== FLAG-C18ORF25 interaction partners versus a GFP control in unstimulated mouse C2C12 myotubes ==

Mouse C2C12 myoblasts were transiently transfected with N-terminally 3xFLAG-tagged wild-type C18ORF25 or a GFP control, differentiated into myotubes and held in a basal state before anti-FLAG immunoprecipitation. C18ORF25 is a homolog of the E3 ligase Arkadia (RNF111) that lacks the RING domain, so it may act as an adaptor or scaffold. It is phosphorylated by AMPK at S67 during exercise and supports skeletal muscle contraction. Proteins enriched over the GFP pull-down are candidate interactors.

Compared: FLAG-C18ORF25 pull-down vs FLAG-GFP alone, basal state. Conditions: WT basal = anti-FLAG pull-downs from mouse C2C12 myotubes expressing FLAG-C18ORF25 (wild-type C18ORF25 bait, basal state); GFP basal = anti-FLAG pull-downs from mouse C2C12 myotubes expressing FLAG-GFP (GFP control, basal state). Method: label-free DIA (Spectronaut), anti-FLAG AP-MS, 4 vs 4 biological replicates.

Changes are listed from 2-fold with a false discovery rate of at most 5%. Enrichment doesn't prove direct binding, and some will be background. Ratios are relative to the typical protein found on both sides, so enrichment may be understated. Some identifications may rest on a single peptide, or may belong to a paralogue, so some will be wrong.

Of 2268 proteins tested, 71 were enriched.

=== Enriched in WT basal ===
8030462N17Rik (Isoform of Q8BH50, RNF111_N domain-containing protein): 310-fold, q=0.003; Csnk2a2 (Casein kinase II subunit alpha'): 260-fold, q=3e-07; Csnk2a1 (Casein kinase II subunit alpha): 250-fold, q=3e-07; Csnk2b (Casein kinase II subunit beta): 130-fold, q=2e-05; Gpatch2 (G patch domain-containing protein 2): 36-fold, q=5e-05; Foxk2 (Forkhead box protein K2): 24-fold, q=7e-05; Eif3j1/Eif3j2 (Eukaryotic translation initiation factor 3 subunit J-A): 23-fold, q=3e-05; Prpf31 (U4/U6 small nuclear ribonucleoprotein Prp31): 13-fold, q=2e-06; Trim56 (E3 ubiquitin-protein ligase TRIM56): 11-fold, q=0.002; Pip4k2b (Phosphatidylinositol 5-phosphate 4-kinase type-2 beta): 11-fold, q=0.0002; Wdr48 (WD repeat-containing protein 48): 10-fold, q=0.003; Jund (Transcription factor JunD): 8.5-fold, q=0.0002; Rab11fip5 (Isoform of Q8R361, Rab11 family-interacting protein 5): 8.3-fold, q=3e-05; Trip12 (E3 ubiquitin-protein ligase TRIP12): 6.4-fold, q=0.002; Ap2m1 (AP-2 complex subunit mu): 6.4-fold, q=8e-06; Wdr26 (Isoform of Q8C6G8, WD repeat-containing protein 26): 6.4-fold, q=0.03; Obsl1 (Obscurin-like protein 1): 6-fold, q=0.0001; Fam76a (Protein FAM76A): 5.5-fold, q=0.007; Ppm1l (Protein phosphatase 1L): 5.5-fold, q=0.03; Upf2 (Regulator of nonsense transcripts 2): 5.3-fold, q=0.0006; Jun (Transcription factor Jun): 4.9-fold, q=0.002; Junb (Transcription factor JunB): 4.9-fold, q=0.0003; Ap2a1 (AP-2 complex subunit alpha-1): 4.8-fold, q=5e-05; Rpl11 (Large ribosomal subunit protein uL5): 4.7-fold, q=8e-05; Plekha2 (Pleckstrin homology domain-containing family A member 2): 4.4-fold, q=0.005; Ap2a2 (AP-2 complex subunit alpha-2): 4.3-fold, q=0.0008; Mre11 (Double-strand break repair protein MRE11): 4.1-fold, q=0.02; Grk6/Grk5 (G protein-coupled receptor kinase 6): 4.1-fold, q=0.02; Upf3b (Isoform of Q3ULL6, Smg4_UPF3 domain-containing protein): 3.8-fold, q=0.01.
Samhd1 (Deoxynucleoside triphosphate triphosphohydrolase SAMHD1): 3.6-fold, q=0.002; Plcd3 (1-phosphatidylinositol 4,5-bisphosphate phosphodiesterase delta-3): 3.6-fold, q=0.002; Ranbp10 (Ran-binding protein 10): 3.5-fold, q=0.002; Mcrs1 (Microspherule protein 1): 3.5-fold, q=0.002; Psme3 (Proteasome activator complex subunit 3): 3.4-fold, q=0.0003; Cdc5l (Cell division cycle 5-like protein): 3.4-fold, q=0.02; Snx9 (Sorting nexin-9): 3.4-fold, q=0.008; Pip4k2a (Phosphatidylinositol 5-phosphate 4-kinase type-2 alpha): 3.4-fold, q=0.03; Cdk12 (Cyclin-dependent kinase 12): 3.1-fold, q=0.02; Irs1 (Insulin receptor substrate 1): 3.1-fold, q=0.008; Ap2s1 (AP-2 complex subunit sigma): 3.1-fold, q=0.0009; Prpf8 (Pre-mRNA-processing-splicing factor 8): 3.1-fold, q=0.02; Snrnp200 (U5 small nuclear ribonucleoprotein 200 kDa helicase): 3-fold, q=0.01; Ap2b1 (AP-2 complex subunit beta): 2.9-fold, q=0.0005; Hmgb2 (High mobility group protein B2): 2.9-fold, q=0.05; Gid8 (Glucose-induced degradation protein 8 homolog): 2.9-fold, q=0.002; Bmp2k (BMP-2-inducible protein kinase): 2.8-fold, q=0.004; Plekhf1 (Pleckstrin homology domain-containing family F member 1): 2.7-fold, q=0.001; Mbd3 (Methyl-CpG-binding domain protein 3): 2.7-fold, q=0.04; Lrrc47 (Leucine-rich repeat-containing protein 47): 2.7-fold, q=0.006; Taf2 (Transcription initiation factor TFIID subunit 2): 2.7-fold, q=0.04; Pitx2 (Pituitary homeobox 2): 2.7-fold, q=0.006; Dvl1 (Segment polarity protein dishevelled homolog DVL-1): 2.6-fold, q=0.004; Abcf1 (ATP-binding cassette sub-family F member 1): 2.6-fold, q=0.01; Ranbp9 (Ran-binding protein 9): 2.6-fold, q=0.01; Ampd2 (AMP deaminase 2): 2.5-fold, q=0.006; Rps9 (Small ribosomal subunit protein uS4): 2.5-fold, q=0.0003; Csnk1e (Casein kinase I isoform epsilon): 2.5-fold, q=0.03; Dok1 (Docking protein 1): 2.2-fold, q=0.04.
Hspa4l (Heat shock 70 kDa protein 4L): 2.2-fold, q=0.003; Pes1 (Pescadillo homolog): 2.2-fold, q=0.03; Sumo2/Sumo3 (Small ubiquitin-related modifier 2): 2.2-fold, q=0.03; Smad3 (Mothers against decapentaplegic homolog 3): 2.2-fold, q=0.001; Trim28 (Transcription intermediary factor 1-beta): 2.2-fold, q=0.004; Hsph1 (Heat shock protein 105 kDa): 2.2-fold, q=0.0008; Kpna2 (Importin subunit alpha-1): 2.1-fold, q=0.01; Ppp2r2a (Serine/threonine-protein phosphatase 2A 55 kDa regulatory subunit B alpha isoform): 2.1-fold, q=0.01; Snx18 (Isoform of Q91ZR2, Sorting nexin): 2-fold, q=0.04; Prpf6 (Pre-mRNA-processing factor 6): 2-fold, q=0.02; Eps8 (Epidermal growth factor receptor kinase substrate 8): 2-fold, q=0.03.

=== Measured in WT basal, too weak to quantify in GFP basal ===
Srfbp1 (Serum response factor-binding protein 1): 4/4 replicates; Creb1 (Cyclic AMP-responsive element-binding protein 1): 4/4 replicates.

Apart from the bait, the most strongly enriched proteins are all three subunits of casein kinase II (alpha, alpha' and beta), which points to a stable complex with the CK2 holoenzyme. AP-2 adaptor subunits, Jun family transcription factors and type-2 phosphatidylinositol 5-phosphate 4-kinases are also enriched. The bait was overexpressed from a CMV promoter, so some partners may be indirect or favoured by high expression.